# Proteins in small extracellular vesicles (exosomes) from human SW480 colorectal cancer cells (rows 1–204 of 1227)

SW480 cells, from a primary human colorectal adenocarcinoma, release several kinds of extracellular vesicles into their culture medium. Small vesicles, often called exosomes, were pelleted from the medium at high speed. They were then purified on a density gradient so that they could be compared with larger vesicles and with the cells themselves.

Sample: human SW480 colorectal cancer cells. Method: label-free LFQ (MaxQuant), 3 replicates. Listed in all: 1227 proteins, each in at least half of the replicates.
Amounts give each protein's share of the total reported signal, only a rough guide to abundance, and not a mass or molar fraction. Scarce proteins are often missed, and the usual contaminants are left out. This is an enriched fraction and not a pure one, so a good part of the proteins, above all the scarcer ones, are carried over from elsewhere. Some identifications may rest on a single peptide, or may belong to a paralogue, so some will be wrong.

rank,gene,description,amount (%),known location
1,ACTG1,"Actin, cytoplasmic 2",16,cytoplasm and cytoskeleton
2,ACTN4,Alpha-actinin-4,4,nucleus and cytoplasm
3,ANXA2,Annexin A2,3.5,secreted and extracellular space
4,SLC1A5,Neutral amino acid transporter B(0),2.3,cell membrane and melanosome
5,MSN,Moesin,2.3,cell membrane and cytoplasm
6,SLC2A1,"Solute carrier family 2, facilitated glucose transporter member 1",2.1,cell membrane and melanosome
7,GAPDH,Glyceraldehyde-3-phosphate dehydrogenase,1.9,cytoplasm and cytosol
8,CFL1,Cofilin-1,1.4,nucleus and cytoplasm
9,CD9,Tetraspanin,1.2,
10,ITGB4,Integrin beta-4,1.2,cell membrane and cell junction
11,ENO1,Alpha-enolase,1.2,cytoplasm and cell membrane
12,MYO1D,Unconventional myosin-Id,1.1,cytoplasm and perikaryon
13,LDHA,L-lactate dehydrogenase A chain,1.1,cytoplasm
14,SLC3A2,4F2 cell-surface antigen heavy chain,1.1,
15,IQGAP1,Ras GTPase-activating-like protein IQGAP1,1,cell membrane and nucleus
16,ACTN1,Alpha-actinin-1,1,cytoplasm and cytoskeleton
17,PPIA,Peptidyl-prolyl cis-trans isomerase A,0.99,cytoplasm and secreted
18,YWHAE,14-3-3 protein epsilon,0.99,nucleus and cytoplasm
19,PKM,Pyruvate kinase PKM,0.93,cytoplasm and nucleus
20,ATP1A1,Sodium/potassium-transporting ATPase subunit alpha-1,0.89,cell membrane and basolateral cell membrane
21,HSPA8,Heat shock cognate 71 kDa protein,0.89,cytoplasm and melanosome
22,ITGA6,Integrin alpha-6,0.85,cell membrane
23,EEF1A1,Elongation factor 1-alpha 1,0.84,cytoplasm and nucleus
24,EHD1,EH domain-containing protein 1,0.75,recycling endosome membrane and early endosome membrane
25,HSP90AA1,Heat shock protein HSP 90-alpha,0.72,nucleus and cytoplasm
26,CLIC1,Chloride intracellular channel protein 1,0.71,nucleus and cytoplasm
27,EHD4,EH domain-containing protein 4,0.7,early endosome membrane and recycling endosome membrane
28,SLC2A3,"Solute carrier family 2, facilitated glucose transporter member 3",0.7,cell membrane and perikaryon
29,EZR,Ezrin,0.7,apical cell membrane and cell projection
30,MYO1C,Unconventional myosin-Ic,0.68,
31,TPI1,Triosephosphate isomerase,0.65,cytoplasm
32,ALDOA,Fructose-bisphosphate aldolase A,0.63,cytoplasm and myofibril
33,EPCAM,Epithelial cell adhesion molecule,0.61,
34,PGK1,Phosphoglycerate kinase 1,0.6,cytoplasm and cytosol
35,RPS27A,Ubiquitin-ribosomal protein eS31 fusion protein,0.59,cytoplasm and nucleus
36,TUBA1B,Tubulin alpha-1B chain,0.58,cytoplasm and cytoskeleton
37,YWHAZ,14-3-3 protein zeta/delta,0.55,cytoplasm and melanosome
38,TUBB4B,Tubulin beta-4B chain,0.53,cytoplasm and cytoskeleton
39,SDCBP,Syntenin-1,0.5,cell junction and focal adhesion
40,PFN1,Profilin-1,0.47,cytoplasm and cytoskeleton
41,HLA-A,"HLA class I histocompatibility antigen, A alpha chain",0.46,cell membrane and endoplasmic reticulum
42,GNB1,Guanine nucleotide-binding protein G(I)/G(S)/G(T) subunit beta-1,0.44,
43,TACSTD2,Tumor-associated calcium signal transducer 2,0.44,membrane
44,GNAI2,Guanine nucleotide-binding protein G(i) subunit alpha-2,0.44,cytoplasm and cytoskeleton
45,BSG,Basigin,0.37,melanosome and cell membrane
46,CLIC4,Chloride intracellular channel protein 4,0.37,cytoplasm and cytoskeleton
47,GSTP1,Glutathione S-transferase P,0.37,cytoplasm and mitochondrion
48,ATP1B3,Sodium/potassium-transporting ATPase subunit beta-3,0.35,apical cell membrane and basolateral cell membrane
49,ANXA6,Annexin A6,0.34,cytoplasm and melanosome
50,NIBAN2,Protein Niban 2,0.33,cytoplasm and cytosol
51,RAC1,Ras-related C3 botulinum toxin substrate 1,0.33,cell membrane and melanosome
52,LDHB,L-lactate dehydrogenase B chain,0.32,cytoplasm and mitochondrion
53,TFRC,Transferrin receptor protein 1,0.32,cell membrane and melanosome
54,RBP1,Retinol-binding protein 1,0.3,cytoplasm and lipid droplet
55,FLNB,Filamin-B,0.3,cytoplasm and cell cortex
56,FASN,Fatty acid synthase,0.29,cytoplasm and melanosome
57,ITGB1,Integrin beta-1,0.29,cell membrane and cell projection
58,FLNA,Filamin-A,0.28,
59,NME1-NME2,Nucleoside diphosphate kinase (EC 2.7.4.6),0.28,
60,H4C1,Histone H4,0.28,nucleus and chromosome
61,ARPC2,Actin-related protein 2/3 complex subunit 2,0.27,cytoplasm and cytoskeleton
62,RAB11B,Ras-related protein Rab-11B,0.27,recycling endosome membrane and cytoplasmic vesicle
63,PDCD6IP,Programmed cell death 6-interacting protein,0.27,cytoplasm and cytosol
64,WDR1,WD repeat-containing protein 1,0.27,cytoplasm and cytoskeleton
65,PRDX1,Peroxiredoxin-1,0.26,cytoplasm and melanosome
66,ARPC4-TTLL3,Actin-related protein 2/3 complex subunit 4,0.26,
67,MYH9,Myosin-9,0.26,cytoplasm and cytoskeleton
68,DOCK9,Dedicator of cytokinesis protein 9,0.25,
69,EEF2,Elongation factor 2,0.25,cytoplasm and nucleus
70,GPI,Glucose-6-phosphate isomerase,0.24,cytoplasm and secreted
71,HSP90AB1,Heat shock protein HSP 90-beta,0.24,cytoplasm and melanosome
72,ARF4,ADP-ribosylation factor 4,0.23,Golgi and membrane
73,CALM2,Calmodulin-2,0.23,
74,EPHA2,Ephrin type-A receptor 2,0.23,cell membrane and cell projection
75,CTNNA1,Catenin alpha-1,0.23,cytoplasm and cytoskeleton
76,ACTR3,Actin-related protein 3,0.23,cytoplasm and cytoskeleton
77,RALB,Ras-related protein Ral-B,0.23,cell membrane and midbody
78,KRAS,GTPase KRas,0.23,cell membrane and endomembrane system
79,CTNNB1,Catenin beta-1,0.23,cytoplasm and nucleus
80,ACTR2,Actin-related protein 2,0.22,cytoplasm and cytoskeleton
81,RAB6A,Ras-related protein Rab-6A,0.22,Golgi and cytoplasmic vesicle
82,CTNND1,Catenin delta-1,0.22,
83,RHOA,Transforming protein RhoA,0.21,cell membrane and cytoplasm
84,RAP1B,Ras-related protein Rap-1b,0.2,cell membrane and cytoplasm
85,YWHAG,14-3-3 protein gamma,0.2,cytoplasm and cytosol
86,S100A10,Protein S100-A10,0.19,
87,MYO1B,Unconventional myosin-Ib,0.19,
88,GDI2,Rab GDP dissociation inhibitor beta,0.19,cytoplasm and membrane
89,H2AC20,Histone H2A type 2-C,0.19,nucleus and chromosome
90,PTGFRN,Prostaglandin F2 receptor negative regulator,0.19,endoplasmic reticulum and Golgi
91,DYNC1H1,Cytoplasmic dynein 1 heavy chain 1,0.19,cytoplasm and cytoskeleton
92,GNB2,Guanine nucleotide-binding protein G(I)/G(S)/G(T) subunit beta-2,0.19,cytoplasm and perinuclear region
93,CNP,"2',3'-cyclic-nucleotide 3'-phosphodiesterase",0.18,membrane and melanosome
94,CYFIP1,Cytoplasmic FMR1-interacting protein 1,0.18,cytoplasm and perinuclear region
95,RDX,Radixin,0.18,cell membrane and cytoplasm
96,H2BC12L,Histone H2B type F-S,0.17,nucleus and chromosome
97,NCKAP1,Nck-associated protein 1,0.17,cell membrane and cell projection
98,MYL6,Myosin light polypeptide 6,0.17,
99,CAPZA1,F-actin-capping protein subunit alpha-1,0.16,cytoplasm and cytoskeleton
100,CLTC,Clathrin heavy chain 1,0.16,cytoplasmic vesicle membrane and membrane
101,ANXA5,Annexin A5,0.16,
102,CDC42,Cell division control protein 42 homolog,0.16,cell membrane and cytoplasm
103,PGAM1,Phosphoglycerate mutase 1,0.16,
104,H3C1,Histone H3.1,0.16,nucleus and chromosome
105,ANXA3,Annexin A3,0.15,
106,NT5E,5'-nucleotidase,0.15,cell membrane
107,VIL1,Villin-1,0.15,cytoplasm and cytoskeleton
108,NHERF1,Na(+)/H(+) exchange regulatory cofactor NHE-RF1,0.15,cytoplasm and apical cell membrane
109,IGSF8,Immunoglobulin superfamily member 8,0.14,cell membrane
110,HSPA1B,Heat shock 70 kDa protein 1B,0.14,cytoplasm and cytoskeleton
111,TPM4,Tropomyosin alpha-4 chain,0.14,cytoplasm and cytoskeleton
112,ARHGDIA,Rho GDP-dissociation inhibitor 1,0.14,cytoplasm
113,CDCP1,CUB domain-containing protein 1,0.14,cell membrane and secreted
114,DLG1,Disks large homolog 1,0.14,cell membrane and basolateral cell membrane
115,GPRC5A,Retinoic acid-induced protein 3,0.14,cell membrane and cytoplasmic vesicle membrane
116,CD81,Tetraspanin,0.14,
117,SLC16A3,Monocarboxylate transporter 4,0.14,cell membrane and basolateral cell membrane
118,EGFR,Epidermal growth factor receptor,0.14,cell membrane and endoplasmic reticulum
119,YWHAB,14-3-3 protein beta/alpha,0.14,cytoplasm and melanosome
120,LGALS3,Galectin-3,0.14,cytoplasm and nucleus
121,SLC7A5,Large neutral amino acids transporter small subunit 1,0.13,apical cell membrane and cell membrane
122,LCP1,Plastin-2,0.13,cytoplasm and cytoskeleton
123,TGM2,Protein-glutamine gamma-glutamyltransferase 2,0.13,cytoplasm and cytosol
124,CORO1C,Coronin-1C,0.13,cell membrane and cell projection
125,GNAS,Guanine nucleotide-binding protein G(s) subunit alpha isoforms XLas,0.13,cell membrane and apical cell membrane
126,TXN,Thioredoxin,0.13,nucleus and cytoplasm
127,RAB10,Ras-related protein Rab-10,0.13,cytoplasmic vesicle membrane and Golgi
128,ITGA2,Integrin alpha-2,0.13,membrane
129,LGALS1,Galectin-1,0.13,secreted and extracellular space
130,PPP1CA,Serine/threonine-protein phosphatase PP1-alpha catalytic subunit,0.12,cytoplasm and nucleus
131,ARF1,ADP-ribosylation factor 1,0.12,Golgi and synapse
132,ITGAV,Integrin alpha-V,0.12,cell membrane and cell junction
133,SFN,14-3-3 protein sigma,0.12,cytoplasm and nucleus
134,ARF6,ADP-ribosylation factor 6,0.12,cytoplasm and cytosol
135,ARPC3,Actin-related protein 2/3 complex subunit 3,0.12,cytoplasm and cytoskeleton
136,RAB7A,Ras-related protein Rab-7a,0.11,cytoplasmic vesicle and phagosome membrane
137,TAGLN2,Transgelin-2,0.11,
138,EPB41L2,Band 4.1-like protein 2,0.11,
139,EPB41L1,Band 4.1-like protein 1,0.11,cytoplasm and cytoskeleton
140,RALA,Ras-related protein Ral-A,0.11,cell membrane and cleavage furrow
141,CAB39,Calcium-binding protein 39,0.11,cytoplasm
142,PRDX6,Peroxiredoxin-6,0.11,cytoplasm and lysosome
143,CD44,CD44 antigen,0.1,cell membrane and cell projection
144,AHCY,Adenosylhomocysteinase,0.1,cytoplasm and melanosome
145,LSR,Lipolysis-stimulated lipoprotein receptor,0.1,
146,RAB1A,Ras-related protein Rab-1A,0.1,Golgi and endoplasmic reticulum
147,FSCN1,Fascin,0.1,cytoplasm and cytosol
148,EPS8L2,Epidermal growth factor receptor kinase substrate 8-like protein 2,0.099,cytoplasm and cell projection
149,SPTAN1,"Spectrin alpha chain, non-erythrocytic 1",0.097,cytoplasm and cytoskeleton
150,UBA1,Ubiquitin-like modifier-activating enzyme 1,0.097,cytoplasm and mitochondrion
151,TLN1,Talin-1,0.097,cell projection and ruffle membrane
152,RRAS,Ras-related protein R-Ras,0.097,cell membrane
153,YWHAQ,14-3-3 protein theta,0.096,cytoplasm
154,ANO1,Anoctamin-1,0.096,apical cell membrane and presynapse
155,EIF4A1,Eukaryotic initiation factor 4A-I,0.095,cytoplasm and perinuclear region
156,ACSL4,Long-chain-fatty-acid--CoA ligase 4,0.095,mitochondrion and peroxisome
157,ARPC1B,Actin-related protein 2/3 complex subunit 1B,0.094,cytoplasm and cytoskeleton
158,CAPZB,"Capping protein (Actin filament) muscle Z-line, beta, isoform CRA_a (F-actin-capping protein subunit beta)",0.091,
159,ARPC5L,Actin-related protein 2/3 complex subunit 5-like protein,0.09,cytoplasm and cytoskeleton
160,TUBB,Tubulin beta chain,0.09,
161,YES1,Tyrosine-protein kinase (EC 2.7.10.2),0.09,
162,PKP3,Plakophilin-3,0.089,nucleus and cell junction
163,DIP2B,Disco-interacting protein 2 homolog B,0.089,cell projection and dendrite
164,CSE1L,Exportin-2,0.088,cytoplasm and nucleus
165,LASP1,LIM and SH3 domain protein 1,0.088,cytoplasm and cell cortex
166,ITGB5,Integrin beta-5,0.087,cell membrane
167,RAB5C,Ras-related protein Rab-5C,0.087,cell membrane and early endosome membrane
168,PARK7,Parkinson disease protein 7,0.085,cell membrane and cytoplasm
169,NDRG1,Protein NDRG1,0.085,cytoplasm and cytosol
170,DDAH2,Putative hydrolase DDAH2,0.084,cytoplasm and mitochondrion
171,ARRDC1,Arrestin domain-containing protein 1,0.083,cell membrane
172,EIF5A,Eukaryotic translation initiation factor 5A-1,0.081,cytoplasm and nucleus
173,EFNB1,Ephrin-B1,0.081,cell membrane and membrane raft
174,RAP2B,Ras-related protein Rap-2b,0.079,recycling endosome membrane
175,S100A4,Protein S100-A4,0.079,secreted and nucleus
176,BAIAP2,BAR/IMD domain-containing adapter protein 2,0.078,cytoplasm and membrane
177,PDCD10,Programmed cell death protein 10,0.078,cytoplasm and Golgi
178,COTL1,Coactosin-like protein,0.077,cytoplasm and cytoskeleton
179,PLS3,Plastin-3,0.076,cytoplasm
180,MIF,Macrophage migration inhibitory factor,0.076,secreted and cytoplasm
181,PRDX2,Peroxiredoxin-2,0.074,cytoplasm
182,ACAT2,"Acetyl-CoA acetyltransferase, cytosolic",0.074,cytoplasm and cytosol
183,GNAI3,Guanine nucleotide-binding protein G(i) subunit alpha-3,0.074,cytoplasm and cell membrane
184,S100A11,Protein S100-A11,0.073,cytoplasm and nucleus
185,HSPB1,Heat shock protein beta-1,0.073,cytoplasm and nucleus
186,PPFIBP1,Liprin-beta-1,0.072,cytoplasm and cell cortex
187,AHNAK,Neuroblast differentiation-associated protein AHNAK,0.071,nucleus
188,MPZL2,Myelin protein zero-like protein 2,0.07,membrane
189,TPM3,Tropomyosin alpha-3 chain,0.07,
190,SOD1,Superoxide dismutase [Cu-Zn],0.07,cytoplasm and nucleus
191,LIN7C,Protein lin-7 homolog C,0.07,cell membrane and basolateral cell membrane
192,ANXA4,Annexin A4,0.069,zymogen granule membrane
193,UBE2V1,Ubiquitin-conjugating enzyme E2 variant 1,0.069,nucleus
194,PALS2,Protein PALS2,0.069,membrane
195,RAN,GTP-binding nuclear protein Ran,0.069,
196,SPTBN1,"Spectrin beta chain, non-erythrocytic 1",0.069,cytoplasm and cytoskeleton
197,CCT2,T-complex protein 1 subunit beta,0.068,cytoplasm
198,DSTN,Destrin,0.067,
199,GNA13,Guanine nucleotide-binding protein subunit alpha-13,0.067,cell membrane and melanosome
200,MCAM,Cell surface glycoprotein MUC18,0.066,membrane
201,STK24,"Serine/threonine-protein kinase 24 (cDNA FLJ61159, highly similar to Serine/threonine-protein kinase 24 (EC 2.7.11.1))",0.065,
202,ITGA5,Integrin alpha-5,0.064,cell membrane and cell junction
203,PLXNB2,Plexin-B2,0.064,cell membrane
204,PSAT1,Phosphoserine aminotransferase,0.064,

Alongside actin and annexin A2, the list carries classic small-vesicle markers: the tetraspanin CD9, syntenin-1 and the endocytic EH-domain proteins EHD1 and EHD4. Plasma-membrane transporters (SLC1A5, SLC2A1, SLC3A2), integrins alpha-6 and beta-4, and EPCAM are also prominent, reflecting vesicle membrane taken from the cell surface. Histones, which rank high in the cell lysate, are not among the leading proteins here.